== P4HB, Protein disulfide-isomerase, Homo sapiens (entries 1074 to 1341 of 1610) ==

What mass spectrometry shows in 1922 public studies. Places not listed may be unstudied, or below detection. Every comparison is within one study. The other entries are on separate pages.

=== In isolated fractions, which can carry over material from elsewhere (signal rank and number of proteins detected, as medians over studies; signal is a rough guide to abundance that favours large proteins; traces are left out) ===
H1650 cells, culture medium; no. 37 of 730 (1 study)
NCCIT cells, membranes; no. 80 of 3400 (1 study)
MM.1S cells, cell surface; no. 76 of 2900 (1 study)
HPDE H6c7 cells, culture medium; no. 32 of 510 (1 study)
cancer-associated myofibroblasts, culture medium; no. 46 of 1000 (1 study)
RKO cells, culture medium; no. 68 of 2200 (1 study)
dermal fibroblasts, culture medium; no. 56 of 1500 (2 studies, 38 to 74)
glomerulus, cellular fraction; no. 70 of 2300 (1 study)
cancer-associated fibroblasts, culture medium; no. 70 of 2300 (2 studies, 22 to 120)
T47D cells, mitochondria; no. 68 of 2100 (1 study)
iPSC-derived cortical neurons, insoluble fraction; no. 85 of 3200 (1 study)
Caco-2 cells, culture medium; no. 70 of 2100 (2 studies, 49 to 92)
HCA2 fibroblasts, cytosol; no. 27 of 300 (1 study)
Caco-2 cells, membranes; no. 80 of 2600 (1 study)
HepG2 cells, culture medium; no. 53 of 1100 (1 study)
N/TERT keratinocytes, cell surface; no. 84 of 2800 (1 study)
JEG-3 cells, extracellular vesicles; no. 64 of 1600 (1 study)
H1299 cells, extracellular vesicles; no. 41 of 640 (1 study)
dermal fibroblasts, microfibrils; no. 27 of 270 (1 study)
MHCC97L cells, culture medium; no. 55 of 1100 (1 study)
adipocytes, culture medium; no. 66 of 1600 (1 study)
L363 cells, cell surface; no. 91 of 3000 (1 study)
aortic valve, extracellular vesicles; no. 51 of 900 (1 study)
HEK293T cells, culture medium; no. 67 of 1600 (1 study)
stem cells from human exfoliated deciduous teeth, culture medium; no. 79 of 2100 (1 study)
trophectoderm stem cells, extracellular vesicles; no. 82 of 2300 (1 study)
stomach, ultrafiltrate fraction (<10 kDa); no. 35 of 410 (1 study)
Kelly cells, plasma membrane; no. 100 of 3400 (1 study)
CD14+ monocytes, cell surface; no. 39 of 500 (1 study)
kidney tubulointerstitium, cellular fraction; no. 78 of 2000 (1 study)
dental pulp stem cells, culture medium; no. 84 of 2300 (1 study)
HL-60 cells, SMA-resistant membranes; no. 65 of 1400 (1 study)
bronchoalveolar lavage fluid, depleted of abundant proteins; no. 72 of 1700 (1 study)
bronchial epithelial cells, mucus; no. 110 of 4000 (1 study)
circulating angiogenic cells, culture medium; no. 59 of 1100 (1 study)
articular cartilage explants, culture medium; no. 38 of 460 (1 study)
KG-1a cells, SMA-resistant membranes; no. 92 of 2700 (1 study)
retina, lysis buffer extract; no. 120 of 4400 (1 study)
umbilical cord mesenchymal stem cells, extracellular vesicles; no. 20 of 120 (1 study)
adipocytes, extracellular vesicles; no. 55 of 920 (1 study)
mesenchymal stem cells, culture medium; no. 56 of 950 (1 study)
NCI-H358 cells in decellularized lung scaffold, extracellular matrix extract (Homo sapiens with Rattus norvegicus); no. 100 of 3000 (1 study)
iPSC-derived astrocytes, extracellular vesicles (Homo sapiens with JC polyomavirus); no. 110 of 3600 (1 study)
bone marrow mesenchymal stem cells, culture medium; no. 52 of 760 (2 studies, 32 to 71)
A431 cells, culture medium; no. 63 of 1100 (1 study)
bronchial epithelial cells, apical secretome; no. 42 of 500 (1 study)
liver, mitochondria; no. 41 of 480 (1 study)
HCC4011 cells, culture medium; no. 55 of 850 (1 study)
16HBE14o- cells, microvesicles; no. 120 of 3800 (1 study)
keratinocytes, culture medium; no. 72 of 1400 (2 studies, 38 to 100)
SK-N-AS cells, plasma membrane; no. 130 of 4400 (1 study)
vascular smooth muscle cells, extracellular matrix; no. 43 of 480 (1 study)
hippocampus, RIPA buffer extract; no. 130 of 4200 (1 study)
SW1573 cells, culture medium; no. 62 of 970 (1 study)
HEK293F cells, cytoplasm; no. 150 of 5700 (1 study)
stomach, ultrafiltrate below 10 kDa; no. 82 of 1700 (1 study)
SUIT-2 cells, culture medium; no. 87 of 1900 (1 study)
A549 cells, early endosomes (Homo sapiens with Influenza A virus); no. 170 of 7400 (1 study)
vascular smooth muscle cells, extracellular vesicles; no. 97 of 2300 (2 studies, 35 to 160)
bone marrow mesenchymal stromal cells, culture medium; no. 68 of 1100 (2 studies, 46 to 89)
pancreatic cancer cell lines, cell surface; no. 120 of 3600 (1 study)
CD4+ T cells, cell surface; no. 42 of 420 (1 study)
nasal epithelial cells, mucus; no. 130 of 4000 (1 study)
MEG-01 cells, secretome; no. 100 of 2300 (1 study)
LNCaP cells, extracellular vesicles; no. 130 of 3800 (1 study)
HEK293 cells, exported nanoparticle-condensate complexes; no. 110 of 2500 (1 study)
HAP1 cells, mitochondria; no. 110 of 2700 (1 study)
plasma cells, cell surface; no. 130 of 3500 (1 study)
mesenchymal stromal cells, extracellular vesicles; no. 100 of 2200 (1 study)
MIA PaCa-2 cells, culture medium; no. 110 of 2600 (2 studies, 95 to 120)
skin, cellular extract; no. 85 of 1500 (1 study)
MDA-MB-468 cells, culture medium; no. 110 of 2400 (1 study)
platelets, secretome; no. 98 of 1900 (1 study)
THP-1 macrophages, culture medium; no. 78 of 1200 (3 studies, 61 to 140)
NBL-S cells, plasma membrane; no. 160 of 4800 (1 study)
breast, extracellular matrix; no. 53 of 540 (1 study)
SH-SY5Y cells, mitochondria; no. 120 of 3000 (1 study)
HT-29 cells, culture medium; no. 110 of 2200 (1 study)
COLO 205 cells, culture medium; no. 110 of 2200 (1 study)
A549 cells, culture medium; no. 130 of 2900 (2 studies, 97 to 150)
MOLM-14 cells, extracellular vesicles; no. 120 of 2800 (1 study)
breast cancer cell lines, culture medium; no. 90 of 1500 (1 study)
activated naive B cells, organelles; no. 52 of 470 (1 study)
MRC-5 cells, extracellular vesicles; no. 69 of 830 (1 study)
H1703 cells, culture medium; no. 81 of 1100 (1 study)
SW480 cells, culture medium; no. 150 of 3700 (2 studies, 130 to 180)
liver, S9 fraction; no. 73 of 850 (1 study)
neutrophils, cytosol; no. 78 of 980 (2 studies, 57 to 100)
virions (Zaire ebolavirus with Homo sapiens); no. 150 of 3300 (1 study)
BT-549 cells, extracellular vesicles; no. 27 of 110 (1 study)
colorectal cancer organoids, culture medium; no. 160 of 3700 (1 study)
hemodialysis filter membrane eluate, eluate; no. 84 of 1000 (1 study)
hippocampus, lysis buffer extract; no. 170 of 4300 (1 study)
carotid atherosclerotic plaque, extracellular vesicles; no. 82 of 980 (2 studies, 73 to 91)
THP-1 cells, culture medium; no. 120 of 2000 (1 study)
A549 cells, late endosomes (Homo sapiens with Influenza A virus); no. 220 of 7200 (1 study)
H522 cells, culture medium; no. 94 of 1300 (1 study)
AMO-1 cells, cell surface; no. 140 of 2600 (3 studies, 130 to 180)
IMR-90 cells, insoluble fraction; no. 230 of 7300 (1 study)
kidney organoids, cellular fraction; no. 170 of 4100 (1 study)
adipose-derived mesenchymal stromal cells, culture medium; no. 80 of 870 (4 studies, 57 to 100)
SK-N-BE(2)-C cells, plasma membrane; no. 190 of 4900 (1 study)
SUP-B15 cells, cell surface; no. 130 of 2300 (1 study)
glioblastoma cells, culture medium; no. 130 of 2300 (2 studies, 110 to 160)
HUVEC, extracellular matrix deposit; no. 120 of 1700 (1 study)
dermis, salt-extractable matrix; no. 71 of 640 (1 study)
omentum, extracellular matrix; no. 77 of 730 (1 study)
HEK293 cells, cytosol; no. 130 of 2200 (2 studies, 99 to 170)
NCI-H2081 cells, culture medium; no. 110 of 1400 (1 study)
primary NK cells, extracellular vesicles; no. 120 of 1700 (1 study)
pancreatic cancer cell lines, culture medium; no. 160 of 2900 (2 studies, 53 to 260)
LoVo cells, culture medium; no. 130 of 2100 (1 study)
PANC-1 cells, culture medium; no. 120 of 1600 (3 studies, 88 to 300)
fetal cortex cerebroids, cellular CHAPS-soluble fraction; no. 150 of 2700 (1 study)
LS1034 cells, culture medium; no. 220 of 5700 (1 study)
HT-29 cells, extracellular vesicles; no. 140 of 2300 (1 study)
brain microvessels, microvessels; no. 120 of 1600 (1 study)
HF-TERT fibroblasts, cell surface (Homo sapiens with human cytomegalovirus); no. 120 of 1700 (1 study)
iPSC-derived astrocytes, extracellular vesicles; no. 180 of 3600 (1 study)
HEK293T cells, mitochondria; no. 160 of 2800 (3 studies, 96 to 700)
MCF7 cells, cytosol; no. 86 of 810 (1 study)
podocytes, integrin adhesion complexes; no. 54 of 320 (1 study)
HCC4006 cells, culture medium; no. 89 of 850 (1 study)
MDA-MB-231 cells, culture medium; no. 160 of 2700 (3 studies, 98 to 500)
MCF-12F cells, mitochondria; no. 140 of 2100 (1 study)
placental mesenchymal stromal cells, extracellular vesicles; no. 93 of 880 (1 study)
induced pluripotent stem cells, mitochondria-enriched membranes; no. 180 of 3300 (1 study)
NGP cells, plasma membrane; no. 230 of 5500 (1 study)
RPE-1 cells, culture medium; no. 64 of 410 (1 study)
iPSC-derived astrocytes, culture medium; no. 180 of 3100 (1 study)
PNT2 cells, membranes; no. 170 of 3000 (1 study)
BV-173 cells, cell surface; no. 160 of 2500 (1 study)
TOM-1 cells, cell surface; no. 150 of 2300 (1 study)
H1975 cells, culture medium; no. 98 of 920 (2 studies, 46 to 150)
EBV B lymphoblastoid cells, cell surface; no. 170 of 2700 (1 study)
cerebral cortex, synaptoneurosomes; no. 240 of 5400 (1 study)
HS-5 cells, culture medium; no. 140 of 1900 (1 study)
lung adenocarcinoma cell lines, membranes; no. 160 of 2200 (1 study)
retina, RIPA buffer extract; no. 230 of 4600 (1 study)
breast cancer bone metastatic cells, Dact1 condensates; no. 110 of 1100 (1 study)
PANC-1 cells, extracellular vesicles; no. 180 of 2500 (1 study)
saliva, extracellular vesicles; no. 93 of 720 (2 studies, 36 to 150)
blood vessel organoids, secretome; no. 79 of 510 (1 study)
endometrial tumor, extracellular vesicles; no. 110 of 900 (1 study)
DiFi cells, extracellular nanoparticles; no. 130 of 1300 (1 study)
HEK293T cells, extracellular vesicles; no. 210 of 3400 (2 studies, 180 to 240)
leukocyte- and platelet-rich fibrin, culture medium; no. 110 of 900 (1 study)
HEK293 cells, culture medium; no. 160 of 1900 (2 studies, 53 to 260)
H2228 cells, culture medium; no. 130 of 1300 (1 study)
monocyte-derived macrophages, culture medium; no. 110 of 930 (1 study)
MDA-MB-231 cells, mitochondria; no. 170 of 2100 (1 study)
kidney organoids, extracellular matrix; no. 230 of 3500 (1 study)
adipose-derived stem cells, culture medium; no. 100 of 700 (1 study)
engineered vascular tissue, ECM-enriched extract (guanidine); no. 340 of 7800 (1 study)
16HBE14o- cells, microvesicles (Homo sapiens with Mycobacteroides abscessus); no. 260 of 4500 (1 study)
HCT116 cells, extracellular vesicles; no. 170 of 1800 (1 study)
aortic valve, core matrisome extract; no. 110 of 740 (1 study)
HIPEC cells, extracellular vesicles; no. 190 of 2200 (1 study)
MCF10A cells, extracellular vesicles; no. 110 of 740 (2 studies, 19 to 200)
breast milk, milk serum; no. 56 of 200 (1 study)
lung fibroblasts, extracellular matrix; no. 120 of 850 (1 study)
liver, RIPA-insoluble fraction; no. 160 of 1600 (1 study)
HIPEC cells, extracellular vesicles (Homo sapiens with Human betaherpesvirus 5); no. 190 of 2300 (1 study)
BEAS-2B cells, nucleus; no. 240 of 3600 (1 study)
IMR-90 cells, culture medium; no. 68 of 270 (1 study)
Jurkat cells, extracellular vesicles; no. 280 of 4600 (1 study)
MDA-MB-231 cells, extracellular vesicles; no. 180 of 1800 (6 studies, 40 to 560)
red blood cells, membranes; no. 120 of 770 (2 studies, 110 to 140)
MDA-MB-231 cells, cytosol; no. 280 of 4200 (1 study)
frontal cortex, sarkosyl-insoluble fraction; no. 120 of 720 (1 study)
B cells, cell surface (Homo sapiens with Human gammaherpesvirus 4); no. 91 of 410 (1 study)
monocyte-derived macrophages, cell surface; no. 140 of 890 (1 study)
SEM cells, cell surface; no. 220 of 2400 (1 study)
salivary pellicle, 3-min pellicle; no. 100 of 470 (1 study)
fibroblasts, cytosol (Homo sapiens with Murine respirovirus); no. 360 of 5900 (1 study)
HEK293 cells, nucleoplasm; no. 280 of 3700 (2 studies, 170 to 400)
HL-60 cells, nucleus; no. 190 of 1600 (2 studies, 52 to 320)
platelets, extracellular vesicles; no. 130 of 810 (1 study)
breast adipose tissue, extracellular vesicles; no. 220 of 2300 (1 study)
amniotic fluid, depleted of abundant proteins (Homo sapiens with Human cytomegalovirus); no. 150 of 960 (1 study)
MRC-5 cells, membranes; no. 200 of 1800 (2 studies, 28 to 380)
substantia nigra pars compacta, neuromelanin granules; no. 170 of 1200 (1 study)
endometrial stromal cells, culture medium; no. 120 of 620 (1 study)
ascites, extracellular vesicles; no. 200 of 1600 (2 studies, 190 to 200)
1411H cells, culture medium; no. 150 of 990 (1 study)
wound fluid, peptide fraction (<30 kDa filtrate); no. 140 of 840 (1 study)
aorta, anion exchange late peak; no. 170 of 1200 (1 study)
HEK293 cells, nucleus; no. 170 of 1200 (1 study)
cerebral cortex, microvessels; no. 380 of 6100 (1 study)
H69AR cells, membranes; no. 140 of 830 (1 study)
lung, extracellular vesicles; no. 210 of 1800 (1 study)
HCT116 cells, mitochondria; no. 220 of 1900 (2 studies, 120 to 310)
AsPC-1 cells, culture medium; no. 180 of 1300 (1 study)
spinal cord, synaptoneurosomes; no. 370 of 5500 (1 study)
fibroblasts, ribosomes; no. 100 of 400 (1 study)
HD-MB03 cells, nucleus; no. 230 of 2200 (1 study)
aorta, whole extract; no. 180 of 1200 (1 study)
MDS-L cells, nucleus; no. 250 of 2400 (1 study)
stromal vascular fraction, extracellular vesicles; no. 100 of 390 (1 study)
KU812 cells, RNA-binding proteome; no. 190 of 1400 (1 study)
fibroblasts, cytosol; no. 410 of 6100 (1 study)
Huh7 cells, polysomes; no. 170 of 1100 (1 study)
red blood cells, membrane vesicles; no. 110 of 410 (1 study)
MCF-7 cells, culture medium; no. 130 of 580 (1 study)
RS4;11 cells, cell surface; no. 280 of 2600 (1 study)
HEK293T cells, gel filtration complex fractions; no. 210 of 1500 (1 study)
HFFF-TERT fibroblasts, cell surface; no. 230 of 1900 (2 studies, 190 to 270)
fibroblasts, culture medium; no. 170 of 970 (2 studies, 87 to 250)
HaCaT cells, culture medium; no. 190 of 1200 (2 studies, 81 to 290)
B cells, cell surface; no. 110 of 380 (1 study)
apoptotic bodies, extracellular vesicles; no. 260 of 2200 (1 study)
LoVo cells, extracellular vesicles; no. 240 of 2000 (1 study)
primary hepatocytes, culture medium; no. 160 of 870 (1 study)
RPE1 cells, DNA-protein cross-links; no. 260 of 2200 (1 study)
fetal cortex cerebroids, soluble ECM fraction; no. 290 of 2800 (1 study)
myoblasts, membranes; no. 300 of 3000 (1 study)
hTERT-RPE1 cells, culture medium; no. 130 of 540 (1 study)
SW480 cells, extracellular vesicles; no. 250 of 2000 (1 study)
HEK293T cells, FUS droplets; no. 280 of 2400 (1 study)
MIA PaCa-2 cells, membranes; no. 280 of 2300 (1 study)
rhabdomyosarcoma cells, membranes; no. 390 of 4500 (1 study)
blood plasma, extracellular vesicles; no. 220 of 1500 (5 studies, 130 to 370)
iPSC-derived cardiomyocytes, culture medium; no. 230 of 1500 (1 study)
HEK293F cells, sucrose cushion pellet; no. 270 of 2000 (1 study)
frontal cortex, aggregate-depleted supernatant; no. 230 of 1500 (1 study)
SU-DHL-5 cells, chromatin; no. 350 of 3400 (1 study)
HCT116 cells, nucleus; no. 340 of 3100 (4 studies, 47 to 620)
T98G cells, culture medium; no. 130 of 450 (1 study)
SH-SY5Y cells, cell surface; no. 300 of 2300 (1 study)
MIHA cells, extracellular vesicles; no. 260 of 1800 (1 study)
osteochondral explant culture medium, culture medium; no. 130 of 450 (1 study)
MDA-MB-231 cells, cell surface; no. 130 of 450 (1 study)
iPSC-derived cardiac fibroblast matrix, decellularized extracellular matrix; no. 480 of 5700 (1 study)
BEL-1 cells, cell surface; no. 310 of 2300 (1 study)
atherosclerotic plaque, culture medium; no. 140 of 470 (1 study)
AC16 cells, extracellular vesicles; no. 290 of 2000 (1 study)
neuroblastoma tumoroids, culture medium; no. 230 of 1200 (1 study)
iPSC-derived motor neurons, synaptosomes; no. 380 of 3300 (1 study)
placenta, extracellular matrix; no. 220 of 1100 (1 study)
ARH-77 cells, cell surface; no. 340 of 2500 (1 study)
cardiac progenitor cells, extracellular vesicles; no. 220 of 1100 (1 study)
HCC4018 cells, culture medium; no. 270 of 1500 (1 study)
brain microvascular endothelial cells, extracellular vesicles; no. 330 of 2200 (2 studies, 300 to 350)
breast fibroblasts, extracellular vesicles; no. 240 of 1100 (1 study)
coronary artery endothelial cells, nucleus; no. 250 of 1200 (1 study)
pancreatic cancer cell lines, nucleus; no. 380 of 2800 (1 study)
blood, depleted of abundant proteins; no. 200 of 710 (1 study)
U2OS cells, nucleus; no. 410 of 3100 (1 study)
RPE-1 cells, cell-derived extracellular matrix; no. 260 of 1200 (1 study)
16HBE14o- cells, extracellular vesicles; no. 210 of 830 (1 study)
blood serum, depleted of abundant proteins; no. 240 of 1100 (1 study)
brain white matter, myelin; no. 500 of 4600 (1 study)
white matter, extracellular vesicles; no. 440 of 3500 (1 study)
Jurkat cells, SMA-resistant membranes; no. 300 of 1500 (1 study)
REH cells, cell surface; no. 380 of 2300 (1 study)
RPE1 cells, chromatin; no. 550 of 4600 (1 study)
OVCAR-8 cells, cell surface; no. 300 of 1300 (1 study)
Caco-2 cells, extracellular vesicles; no. 340 of 1700 (1 study)
blood plasma, depleted of abundant proteins; no. 340 of 1600 (7 studies, 140 to 640)
naive pluripotent stem cells, chromatin; no. 640 of 5600 (1 study)
BLaER1 cells, chromatin; no. 600 of 4800 (1 study)
OE21 cells, culture medium; no. 300 of 1200 (1 study)
angular gyrus, sarkosyl-insoluble fraction; no. 770 of 7500 (1 study)
angular gyrus, Sarkosyl-soluble fraction; no. 570 of 4000 (1 study)
HEK293F cells, cytosol; no. 490 of 2900 (1 study)
KOPN-8 cells, cell surface; no. 440 of 2100 (1 study)
H1299 cells, nuclear inclusions; no. 560 of 3300 (1 study)
NCI-H358 tumoroids, extracellular matrix extract; no. 500 of 2500 (1 study)